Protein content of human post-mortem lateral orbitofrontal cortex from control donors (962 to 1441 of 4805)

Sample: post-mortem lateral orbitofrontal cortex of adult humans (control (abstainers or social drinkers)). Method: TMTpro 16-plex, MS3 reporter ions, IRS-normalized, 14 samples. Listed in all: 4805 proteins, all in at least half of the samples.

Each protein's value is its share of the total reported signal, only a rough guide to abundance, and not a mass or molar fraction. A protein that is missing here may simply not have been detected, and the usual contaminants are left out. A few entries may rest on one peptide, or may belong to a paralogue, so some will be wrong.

SH3BGRL: 140 ppm; PPIF: 140 ppm; MFN2: 140 ppm; KIAA1217: 140 ppm; NDUFS7: 140 ppm; ERLIN2: 140 ppm; NUDT3: 140 ppm; MTCH1: 140 ppm; HNRNPUL2: 140 ppm; KCTD16: 140 ppm; CSE1L: 140 ppm; FABP5: 140 ppm; TLN1: 130 ppm; SBF1: 130 ppm; SFXN5: 130 ppm; RPS11: 130 ppm; STX12: 130 ppm; APOD: 130 ppm; DLGAP1: 130 ppm; XPNPEP1: 130 ppm; CIT: 130 ppm; MYO18A: 130 ppm.
BDH1: 130 ppm; GJA1: 130 ppm; RPS4X: 130 ppm; CLIC4: 130 ppm; COPS6: 130 ppm; CAT: 130 ppm; NECAB1: 130 ppm; ARHGAP26: 130 ppm; ACYP2: 130 ppm; UBA6: 130 ppm; RGS7: 130 ppm; PSMD11: 130 ppm; MPP2: 130 ppm; PABPC1: 130 ppm; RPL11: 130 ppm; NRXN3: 130 ppm; NFS1: 130 ppm; HNRNPA3: 130 ppm; CAPZA1: 130 ppm; GCSH: 130 ppm; ATP5MF: 130 ppm; TFG: 130 ppm.
PHPT1: 130 ppm; PLXNA4: 130 ppm; HSD17B10: 130 ppm; CAB39: 130 ppm; TTYH1: 130 ppm; MLEC: 130 ppm; ISCU: 130 ppm; RBP1: 120 ppm; GRIN1: 120 ppm; KIF1A: 120 ppm; SCCPDH: 120 ppm; RPL5: 120 ppm; PLS3: 120 ppm; ARL6IP5: 120 ppm; HSDL2: 120 ppm; LZTFL1: 120 ppm; SRSF1: 120 ppm; ABHD10: 120 ppm; TMX3: 120 ppm; CDK5: 120 ppm; KCNAB2: 120 ppm; SARS2: 120 ppm.
ARHGAP35: 120 ppm; DCTN4: 120 ppm; EPHX1: 120 ppm; GAS7: 120 ppm; ELOC: 120 ppm; RPS8: 120 ppm; CASK: 120 ppm; NSFL1C: 120 ppm; H1-0: 120 ppm; CLSTN1: 120 ppm; SCN2A: 120 ppm; CASKIN1: 120 ppm; AGK: 120 ppm; LRRC57: 120 ppm; EPN1: 120 ppm; ME2: 120 ppm; HDHD2: 120 ppm; CADM4: 120 ppm; GRHPR: 120 ppm; ENDOD1: 120 ppm; PGRMC1: 120 ppm; SNX6: 120 ppm.
CAPNS1: 120 ppm; ENSA: 120 ppm; PITHD1: 120 ppm; VBP1: 120 ppm; SCARB2: 120 ppm; RPL18A: 120 ppm; RPL13: 120 ppm; MAPRE1: 120 ppm; NIT2: 110 ppm; HAPLN2: 110 ppm; TMEM30A: 110 ppm; BPHL: 110 ppm; MVP: 110 ppm; PSMD12: 110 ppm; CORO1C: 110 ppm; VAPB: 110 ppm; SCAMP1: 110 ppm; MYH11: 110 ppm; DYNC1I2: 110 ppm; SSB: 110 ppm; SGTB: 110 ppm; RAP1B: 110 ppm.
PPA2: 110 ppm; CRIP2: 110 ppm; NADK2: 110 ppm; PPP1R9B: 110 ppm; PPP2CA: 110 ppm; GATM: 110 ppm; CLDN11: 110 ppm; NDUFB1: 110 ppm; EPHA4: 110 ppm; CTNND2: 110 ppm; HPCA: 110 ppm; TOM1: 110 ppm; LRRC47: 110 ppm; GRM3: 110 ppm; DIRAS2: 110 ppm; PIP5K1C: 110 ppm; NONO: 110 ppm; RPL31: 110 ppm; STX7: 110 ppm; ACADM: 110 ppm; FARSA: 110 ppm; SRP9: 110 ppm.
TSPAN7: 110 ppm; GNA13: 110 ppm; SEC22B: 110 ppm; SNTA1: 110 ppm; RBMX: 110 ppm; HARS1: 110 ppm; MCCC2: 110 ppm; ADSS2: 110 ppm; NCS1: 110 ppm; APOL2: 110 ppm; CAMKK2: 110 ppm; MTURN: 110 ppm; GPR158: 110 ppm; PPM1H: 110 ppm; KIAA1671: 110 ppm; ARHGEF7: 110 ppm; DCTN3: 110 ppm; NAXD: 110 ppm; STUB1: 110 ppm; SLC7A5: 110 ppm; MRAS: 100 ppm; GNL1: 100 ppm.
GABBR1: 100 ppm; MARS1: 100 ppm; TPP2: 100 ppm; CMBL: 100 ppm; PFDN6: 100 ppm; ARHGEF2: 100 ppm; ADAP1: 100 ppm; CSNK2B: 100 ppm; PITRM1: 100 ppm; TECR: 100 ppm; SLC7A14: 100 ppm; GDAP1L1: 100 ppm; DDX39B: 100 ppm; PSMB5: 100 ppm; EIF4B: 100 ppm; ABLIM1: 100 ppm; TMED10: 100 ppm; CALB1: 100 ppm; EIF5: 100 ppm; ALAD: 100 ppm; SPTB: 100 ppm; BCL2L13: 100 ppm.
RPS20: 100 ppm; MYDGF: 100 ppm; PIP4K2B: 100 ppm; IST1: 100 ppm; GNG5: 100 ppm; EIF4G1: 100 ppm; HINT2: 100 ppm; ACOT1: 100 ppm; NGEF: 100 ppm; PTK2B: 100 ppm; MAP1S: 100 ppm; VAT1: 100 ppm; SUB1: 100 ppm; COPB2: 100 ppm; CDH2: 100 ppm; ITPR1: 100 ppm; EIF3A: 100 ppm; SGTA: 100 ppm; RPL10A: 99 ppm; ASS1: 99 ppm; OSBPL1A: 98 ppm; ARL3: 98 ppm.
VTA1: 98 ppm; MADD: 98 ppm; ERP44: 98 ppm; SPTBN4: 98 ppm; FAHD2A: 98 ppm; PSMC1: 97 ppm; TIMM13: 97 ppm; PALS2: 97 ppm; PSMB7: 97 ppm; ESYT2: 97 ppm; MAP2K4: 97 ppm; PRNP: 96 ppm; TIPRL: 96 ppm; TPD52: 96 ppm; LARS1: 96 ppm; TIMM9: 96 ppm; BANF1: 96 ppm; H2AZ1: 96 ppm; SCN3B: 96 ppm; PEPD: 96 ppm; AP1G1: 96 ppm; CNTN2: 95 ppm.
ACP1: 95 ppm; COPS5: 95 ppm; NT5DC3: 95 ppm; CUL5: 95 ppm; ACAD9: 95 ppm; SEC24A: 95 ppm; PDIA4: 95 ppm; LNPK: 94 ppm; GABBR2: 93 ppm; SEC31A: 93 ppm; FGB: 93 ppm; SORBS2: 93 ppm; G3BP2: 93 ppm; PSMD6: 93 ppm; RABGGTA: 93 ppm; ATP5F1E: 93 ppm; ERH: 93 ppm; NUCB1: 93 ppm; SCG3: 93 ppm; HDGF: 93 ppm; ACO1: 93 ppm; SYT12: 93 ppm.
DNAJC11: 92 ppm; RPS10: 92 ppm; UBE2V1: 92 ppm; PDXP: 92 ppm; STUM: 92 ppm; IPO7: 91 ppm; AMIGO1: 91 ppm; ARFGAP1: 91 ppm; DIRAS1: 91 ppm; SHANK3: 91 ppm; POR: 91 ppm; KARS1: 91 ppm; COMT: 90 ppm; PPP1CB: 90 ppm; PHACTR1: 90 ppm; RMDN3: 90 ppm; GABARAP: 90 ppm; TFAM: 90 ppm; NDRG1: 90 ppm; PPIL1: 90 ppm; PFDN1: 89 ppm; EIF1AX: 89 ppm.
NAGK: 89 ppm; ABLIM2: 89 ppm; ESYT1: 89 ppm; UGGT1: 89 ppm; DLG3: 89 ppm; SAR1A: 89 ppm; TRIO: 89 ppm; RAB5A: 88 ppm; PITPNB: 88 ppm; CHGB: 88 ppm; DCXR: 88 ppm; RAB3GAP1: 88 ppm; ACSS1: 88 ppm; PSIP1: 88 ppm; APOA2: 88 ppm; RABEP1: 88 ppm; ARPP19: 88 ppm; HIBCH: 88 ppm; DDX3X: 88 ppm; RPS19: 87 ppm; FKBP3: 87 ppm; HNRNPDL: 87 ppm.
PLPBP: 87 ppm; CCDC6: 87 ppm; GET3: 87 ppm; SLC12A2: 87 ppm; PPM1A: 87 ppm; SVIP: 87 ppm; BPNT1: 87 ppm; GSK3A: 86 ppm; RAPGEF2: 86 ppm; MMUT: 86 ppm; SNX1: 86 ppm; PANK4: 86 ppm; HNRNPH3: 86 ppm; VPS26B: 86 ppm; AUH: 86 ppm; HP1BP3: 85 ppm; ARL8A: 85 ppm; CTBP1: 85 ppm; HACD3: 85 ppm; APOO: 85 ppm; H2AX: 84 ppm; TPP1: 84 ppm.
RAB6A: 84 ppm; RPS18: 84 ppm; RPS16: 84 ppm; ARMT1: 84 ppm; DBT: 83 ppm; IGSF21: 83 ppm; STK39: 83 ppm; PFDN2: 83 ppm; GNPDA1: 83 ppm; PSMB1: 83 ppm; CHGA: 82 ppm; MYEF2: 82 ppm; COPA: 82 ppm; RAB3GAP2: 82 ppm; FXYD6: 82 ppm; GRPEL1: 82 ppm; SULT4A1: 82 ppm; ROGDI: 82 ppm; SNX5: 82 ppm; EHD1: 82 ppm; GMPS: 81 ppm; CUL2: 81 ppm.
GNB4: 81 ppm; PRKRA: 81 ppm; RPS2: 81 ppm; GCLC: 81 ppm; GRIA3: 81 ppm; SLC8A1: 80 ppm; MYH14: 80 ppm; RUVBL2: 80 ppm; LARP1: 80 ppm; FSD1: 80 ppm; GIT1: 80 ppm; MAP2K2: 80 ppm; CMPK1: 79 ppm; RELCH: 79 ppm; KIF5B: 79 ppm; HUWE1: 79 ppm; ETFDH: 79 ppm; FARP1: 79 ppm; PTPN23: 79 ppm; PSMB4: 79 ppm; GNG12: 79 ppm; NAMPT: 78 ppm.
NRXN1: 78 ppm; SMS: 78 ppm; CBARP: 78 ppm; ASAP1: 78 ppm; UNC13A: 78 ppm; ACAT2: 78 ppm; RPL8: 78 ppm; SNX4: 78 ppm; SNX3: 78 ppm; MAPK8IP3: 77 ppm; PPP2R5D: 77 ppm; RPL28: 77 ppm; NBEA: 77 ppm; HEPACAM: 77 ppm; ATG7: 77 ppm; FKBP8: 77 ppm; MYL12B: 77 ppm; LAMC1: 77 ppm; IGHG2: 77 ppm; SLC30A3: 76 ppm; ANXA1: 76 ppm; PCYT2: 76 ppm.
PCDH9: 76 ppm; EXOC5: 76 ppm; SH3BGRL2: 76 ppm; CA4: 76 ppm; ATAD1: 76 ppm; IRGQ: 75 ppm; PLPP3: 75 ppm; SH3BGRL3: 75 ppm; PCDH1: 75 ppm; GUCY1B1: 75 ppm; OGA: 75 ppm; PARP1: 75 ppm; EEF1D: 75 ppm; LGALS3: 75 ppm; HDGFL3: 75 ppm; TMOD1: 75 ppm; CYB5R1: 75 ppm; SLC6A1: 75 ppm; PFDN5: 75 ppm; STAM: 74 ppm; DNAJA4: 74 ppm; PACSIN2: 74 ppm.
PGLS: 74 ppm; LINGO1: 74 ppm; EIF1B: 74 ppm; NECTIN1: 74 ppm; STAT1: 74 ppm; APEX1: 74 ppm; VPS13A: 74 ppm; LAMB2: 74 ppm; DDX17: 74 ppm; PRKACA: 74 ppm; WDR48: 74 ppm; RPS13: 74 ppm; NDUFA11: 73 ppm; RAB23: 73 ppm; GUCY1A2: 73 ppm; CMAS: 73 ppm; DDX5: 73 ppm; NUDT4: 73 ppm; NUDCD3: 73 ppm; AHNAK2: 73 ppm; FMNL2: 73 ppm; DPP7: 73 ppm.
AGAP2: 73 ppm; UBR4: 73 ppm; FAHD1: 72 ppm; PPP6C: 72 ppm; TSFM: 72 ppm; CEP170B: 72 ppm; XPO7: 72 ppm; CYRIA: 72 ppm; PLCD1: 72 ppm; ECI1: 72 ppm; RPS25: 72 ppm; ACTR1B: 72 ppm; ARRB1: 72 ppm; TARDBP: 71 ppm; MAGI2: 71 ppm; SNX2: 71 ppm; DDX6: 71 ppm; RPL3: 71 ppm; KCTD12: 71 ppm; ACSL3: 71 ppm; GRM2: 70 ppm; POTEKP: 70 ppm.
PDCD5: 70 ppm; RBM12B: 70 ppm; CAPN2: 70 ppm; COA3: 70 ppm; EIF3J: 70 ppm; TARS1: 70 ppm; KHSRP: 70 ppm; CORO1B: 70 ppm; TCEAL5: 70 ppm; HMGCS1: 70 ppm; DYNLRB1: 70 ppm; ANKFY1: 69 ppm; SNRNP70: 69 ppm; RAPGEF4: 69 ppm; C4A: 69 ppm; NDUFB8: 69 ppm; RPL13A: 69 ppm; PRPS1: 69 ppm; TRIM28: 69 ppm; SPART: 69 ppm; TXNRD1: 69 ppm; CHMP4B: 68 ppm.
EXOC4: 68 ppm; GSPT1: 68 ppm; RPL10: 68 ppm; EIF3C: 68 ppm; GGT7: 68 ppm; KCNMA1: 68 ppm; DGKB: 68 ppm; MBLAC2: 68 ppm; NF1: 68 ppm; FECH: 68 ppm; NCKIPSD: 68 ppm; RPLP1: 68 ppm; PIP4K2C: 68 ppm; GLG1: 68 ppm; AASDHPPT: 68 ppm; RPN2: 68 ppm; CUTA: 67 ppm; GSTK1: 67 ppm.